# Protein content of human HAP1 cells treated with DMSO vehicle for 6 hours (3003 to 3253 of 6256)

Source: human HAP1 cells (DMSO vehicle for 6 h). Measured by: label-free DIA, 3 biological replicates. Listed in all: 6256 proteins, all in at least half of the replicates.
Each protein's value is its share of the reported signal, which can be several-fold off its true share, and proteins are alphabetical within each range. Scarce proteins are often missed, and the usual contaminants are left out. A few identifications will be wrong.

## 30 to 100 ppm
AAMP Angio-associated migratory cell protein
ABCC1 Multidrug resistance-associated protein 1
ACAP2 Arf-GAP with coiled-coil, ANK repeat and PH domain-containing protein 2
AKAP8L A-kinase anchor protein 8-like
ALDH5A1 Succinate-semialdehyde dehydrogenase, mitochondrial
ALG3 Dol-P-Man:Man(5)GlcNAc(2)-PP-Dol alpha-1,3-mannosyltransferase
ANKS1A Ankyrin repeat and SAM domain-containing protein 1A
AP1S1 AP-1 complex subunit sigma-1A
ARFGAP2 ADP-ribosylation factor GTPase-activating protein 2
ARMC10 Armadillo repeat-containing protein 10
ARRB2 Beta-arrestin-2
ASCC3 Activating signal cointegrator 1 complex subunit 3
ASF1B Histone chaperone ASF1B
ATP6V0A2 V-type proton ATPase 116 kDa subunit a 2
ATRX Transcriptional regulator ATRX
BABAM1 BRISC and BRCA1-A complex member 1
BABAM2 BRISC and BRCA1-A complex member 2
BCL7A/BCL7B/BCL7C B-cell CLL/lymphoma 7 protein family member A
BUD13 BUD13 homolog
CCZ1/CCZ1B Vacuolar fusion protein CCZ1 homolog
CD81 CD81 antigen
CDH2 Cadherin-2
CDKAL1 Threonylcarbamoyladenosine tRNA methylthiotransferase
CENPA Histone H3-like centromeric protein A
CEP85 Centrosomal protein of 85 kDa
CHAMP1 Chromosome alignment-maintaining phosphoprotein 1
CHCHD1 Small ribosomal subunit protein mS37
CHEK1 Serine/threonine-protein kinase Chk1
CHMP1B Charged multivesicular body protein 1b
CHMP3 Charged multivesicular body protein 3
CLCC1 Chloride channel CLIC-like protein 1
CLK3 Dual specificity protein kinase CLK3
CLPTM1L Lipid scramblase CLPTM1L
CNOT10 CCR4-NOT transcription complex subunit 10
CNOT9 CCR4-NOT transcription complex subunit 9
COL6A1 Collagen alpha-1(VI) chain
COX6B1 Cytochrome c oxidase subunit 6B1
CPSF4 Cleavage and polyadenylation specificity factor subunit 4
CWC22 Pre-mRNA-splicing factor CWC22 homolog
CXorf38 Uncharacterized protein CXorf38
DACH1 Dachshund homolog 1
DBT Lipoamide acyltransferase component of branched-chain alpha-keto acid dehydrogenase complex, mitochondrial
DCTD Deoxycytidylate deaminase
DCTN6 Dynactin subunit 6
DCUN1D1/DCUN1D2 DCN1-like protein 1
DDX51 ATP-dependent RNA helicase DDX51
DHRS4L1/DHRS4 Putative dehydrogenase/reductase SDR family member 4-like 1
DIAPH2 Protein diaphanous homolog 2
DICER1 Endoribonuclease Dicer
DNAJC10 DnaJ homolog subfamily C member 10
DNAJC17 DnaJ homolog subfamily C member 17
DNAJC3 DnaJ homolog subfamily C member 3
DPCD Protein DPCD
EED Polycomb protein EED
EEF2K Eukaryotic elongation factor 2 kinase
EIF1AD Probable RNA-binding protein EIF1AD
EIF2D Eukaryotic translation initiation factor 2D
EIF4EBP1 Eukaryotic translation initiation factor 4E-binding protein 1
EIF4G3 Eukaryotic translation initiation factor 4 gamma 3
ELOA Elongin-A
ERC1 ELKS/Rab6-interacting/CAST family member 1
ERCC3 General transcription and DNA repair factor IIH helicase/translocase subunit XPB
EXOC2 Exocyst complex component 2
EXOC7 Exocyst complex component 7
FADS1 Acyl-CoA (8-3)-desaturase
FANCD2 Fanconi anemia group D2 protein
FECH Ferrochelatase, mitochondrial
FLYWCH1/FLYWCH2 FLYWCH-type zinc finger-containing protein 1
FOXK2 Forkhead box protein K2
FTSJ1 tRNA (cytidine(32)/guanosine(34)-2'-O)-methyltransferase
FUCA1 Tissue alpha-L-fucosidase
GABPA GA-binding protein alpha chain
GAK Cyclin-G-associated kinase
GATD1 Glutamine amidotransferase-like class 1 domain-containing protein 1
GEMIN6 Gem-associated protein 6
GINS3 DNA replication complex GINS protein PSF3
GMPPA Mannose-1-phosphate guanylyltransferase regulatory subunit alpha
GNA12 Guanine nucleotide-binding protein subunit alpha-12
GNG12 Guanine nucleotide-binding protein G(I)/G(S)/G(O) subunit gamma-12
GOSR1 Golgi SNAP receptor complex member 1
GOSR2 Golgi SNAP receptor complex member 2
GPALPP1 GPALPP motifs-containing protein 1
GPC4 Glypican-4
GSTZ1 Maleylacetoacetate isomerase
GUF1 Translation factor GUF1, mitochondrial
HIKESHI Protein Hikeshi
HIRIP3 HIRA-interacting protein 3
HMG20A High mobility group protein 20A
HPF1 Histone PARylation factor 1
HTRA3/HTRA2 Serine protease HTRA3
ICMT Protein-S-isoprenylcysteine O-methyltransferase
IGFBP2 Insulin-like growth factor-binding protein 2
INPPL1 Phosphatidylinositol 3,4,5-trisphosphate 5-phosphatase 2
INTS14 Integrator complex subunit 14
INTS4 Integrator complex subunit 4
IRF2BP2 Interferon regulatory factor 2-binding protein 2
IRF2BPL Probable E3 ubiquitin-protein ligase IRF2BPL
ITCH E3 ubiquitin-protein ligase Itchy homolog
KDM2A Lysine-specific demethylase 2A
KIAA2013 Uncharacterized protein KIAA2013
KIF16B Kinesin-like protein KIF16B
L3HYPDH Trans-3-hydroxy-L-proline dehydratase
LLGL1 Lethal(2) giant larvae protein homolog 1
LMAN2L VIP36-like protein
LNPK Endoplasmic reticulum junction formation protein lunapark
LRRC41 Leucine-rich repeat-containing protein 41
LRRC57 Leucine-rich repeat-containing protein 57
LSM14B Protein LSM14 homolog B
LTN1 E3 ubiquitin-protein ligase listerin
MACF1 Microtubule-actin cross-linking factor 1, isoforms 1/2/3/4/5
MAP3K4 Mitogen-activated protein kinase kinase kinase 4
MAP7D3 MAP7 domain-containing protein 3
MAPK9 Mitogen-activated protein kinase 9
MARK3 MAP/microtubule affinity-regulating kinase 3
MCAT Malonyl-CoA-acyl carrier protein transacylase, mitochondrial
MED14 Mediator of RNA polymerase II transcription subunit 14
MEN1 Menin
METTL13 eEF1A lysine and N-terminal methyltransferase
METTL3 N(6)-adenosine-methyltransferase catalytic subunit METTL3
MIEN1 Migration and invasion enhancer 1
MLF2 Myeloid leukemia factor 2
MNAT1 CDK-activating kinase assembly factor MAT1
MPHOSPH10 U3 small nucleolar ribonucleoprotein protein MPP10
MPRIP Myosin phosphatase Rho-interacting protein
MPST 3-mercaptopyruvate sulfurtransferase
MRPL10 Large ribosomal subunit protein uL10m
MRPL18 Large ribosomal subunit protein uL18m
MRPL20 Large ribosomal subunit protein bL20m
MRPL49 Large ribosomal subunit protein mL49
MRPL55 Large ribosomal subunit protein mL55
MRPS10 Small ribosomal subunit protein uS10m
MT-ND5 NADH-ubiquinone oxidoreductase chain 5
NAA30 N-alpha-acetyltransferase 30
NADK NAD kinase
NBN Nibrin
NELFB Negative elongation factor B
NFKB1 Nuclear factor NF-kappa-B p105 subunit
NIT1 Deaminated glutathione amidase
NKAP NF-kappa-B-activating protein
NRAS/HRAS GTPase NRas
NRF1 Nuclear respiratory factor 1
NT5C 5'(3')-deoxyribonucleotidase, cytosolic type
NUDT3 Diphosphoinositol polyphosphate phosphohydrolase 1
ORC3 Origin recognition complex subunit 3
ORC5 Origin recognition complex subunit 5
P4HA2 Prolyl 4-hydroxylase subunit alpha-2
PABIR1/PABIR2 PPP2R1A-PPP2R2A-interacting phosphatase regulator 1
PARVB/PARVA Beta-parvin
PATL1 Protein PAT1 homolog 1
PAXX Protein PAXX
PBRM1 Protein polybromo-1
PCBP3 Poly(rC)-binding protein 3
PCF11 Pre-mRNA cleavage complex 2 protein Pcf11
PCID2 PCI domain-containing protein 2
PCYT2 Ethanolamine-phosphate cytidylyltransferase
PDCD4 Programmed cell death protein 4
PDS5B Sister chromatid cohesion protein PDS5 homolog B
PHKB Phosphorylase b kinase regulatory subunit beta
PIGS GPI-anchor transamidase component PIGS
PITPNA Phosphatidylinositol transfer protein alpha isoform
PLGRKT Plasminogen receptor (KT)
PLOD2 Procollagen-lysine,2-oxoglutarate 5-dioxygenase 2
POGLUT2 Protein O-glucosyltransferase 2
POLR2D DNA-directed RNA polymerase II subunit RPB4
POLR3A DNA-directed RNA polymerase III subunit RPC1
POLR3B DNA-directed RNA polymerase III subunit RPC2
POLR3D DNA-directed RNA polymerase III subunit RPC4
PPP1R8 Nuclear inhibitor of protein phosphatase 1
PPP2R5E Serine/threonine-protein phosphatase 2A 56 kDa regulatory subunit epsilon isoform
PRPF38B Pre-mRNA-splicing factor 38B
PRRC2A Protein PRRC2A
PRRC2B Protein PRRC2B
PSMG3 Proteasome assembly chaperone 3
PTGR2 Prostaglandin reductase 2
PTPRF Receptor-type tyrosine-protein phosphatase F
PVR Poliovirus receptor
RAB23 Ras-related protein Rab-23
RAB29 Ras-related protein Rab-7L1
RAB4A Ras-related protein Rab-4A
RAB6B Ras-related protein Rab-6B
RABGEF1 Rab5 GDP/GTP exchange factor
RBPMS RNA-binding protein with multiple splicing
RBPMS2 RNA-binding protein with multiple splicing 2
REPS1 RalBP1-associated Eps domain-containing protein 1
REXO4 RNA exonuclease 4
RHOC Rho-related GTP-binding protein RhoC
RINT1 RAD50-interacting protein 1
RNF126 E3 ubiquitin-protein ligase RNF126
RNF5 E3 ubiquitin-protein ligase RNF5
RPUSD3 Mitochondrial mRNA pseudouridine synthase RPUSD3
RTCA RNA 3'-terminal phosphate cyclase
SBF1 Myotubularin-related protein 5
SCO2 Protein SCO2 homolog, mitochondrial
SCYL1 N-terminal kinase-like protein
SDAD1 Protein SDA1 homolog
SDF2L1 Stromal cell-derived factor 2-like protein 1
SELENOT Thioredoxin reductase-like selenoprotein T
SFXN4 Sideroflexin-4
SGTB Small glutamine-rich tetratricopeptide repeat-containing protein beta
SH3GLB1 Endophilin-B1
SHTN1 Shootin-1
SMAD1/SMAD5 Mothers against decapentaplegic homolog 1
SMAD4 Mothers against decapentaplegic homolog 4
SMAP1 Stromal membrane-associated protein 1
SMARCAD1 SWI/SNF-related matrix-associated actin-dependent regulator of chromatin subfamily A containing DEAD/H box 1
SMARCD2 SWI/SNF-related matrix-associated actin-dependent regulator of chromatin subfamily D member 2
SNAP29 Synaptosomal-associated protein 29
SNX4 Sorting nexin-4
SPAG5 Sperm-associated antigen 5
SPDL1 Protein Spindly
SPOUT1 28S rRNA (uridine-N(3))-methyltransferase
SPTBN2 Spectrin beta chain, non-erythrocytic 2
SRPK2 SRSF protein kinase 2
SYNGR1 Synaptogyrin-1
TBC1D10B TBC1 domain family member 10B
TCF25 Ribosome quality control complex subunit TCF25
TERF2IP Telomeric repeat-binding factor 2-interacting protein 1
TEX264 Testis-expressed protein 264
TFB1M Dimethyladenosine transferase 1, mitochondrial
TFCP2/TFCP2L1 Alpha-globin transcription factor CP2
TIMM21 Mitochondrial import inner membrane translocase subunit Tim21
TLE3 Transducin-like enhancer protein 3
TMED3 Transmembrane emp24 domain-containing protein 3
TMEM160 Transmembrane protein 160
TMEM209 Transmembrane protein 209
TOLLIP Toll-interacting protein
TRAM1 Translocating chain-associated membrane protein 1
TRAPPC6B Trafficking protein particle complex subunit 6B
TRIP4 Activating signal cointegrator 1
TST Thiosulfate sulfurtransferase
TUBGCP2 Gamma-tubulin complex component 2
UBA5 Ubiquitin-like modifier-activating enzyme 5
UBE2Q1 Ubiquitin-conjugating enzyme E2 Q1
UBE4A Ubiquitin conjugation factor E4 A
UBR7 Putative E3 ubiquitin-protein ligase UBR7
UFC1 Ubiquitin-fold modifier-conjugating enzyme 1
UPF2 Regulator of nonsense transcripts 2
USP19 Ubiquitin carboxyl-terminal hydrolase 19
VPS16 Vacuolar protein sorting-associated protein 16 homolog
VPS25 Vacuolar protein-sorting-associated protein 25
VRK2 Serine/threonine-protein kinase VRK2
WASHC2A/WASHC2C WASH complex subunit 2A
WDR48 WD repeat-containing protein 48
XRCC4 DNA repair protein XRCC4
YAP1 Transcriptional coactivator YAP1
YIPF3 Protein YIPF3
YIPF5 Protein YIPF5
ZC3HC1 Zinc finger C3HC-type protein 1
ZMAT2 Zinc finger matrin-type protein 2
ZNF830 Zinc finger protein 830
ZW10 Centromere/kinetochore protein zw10 homolog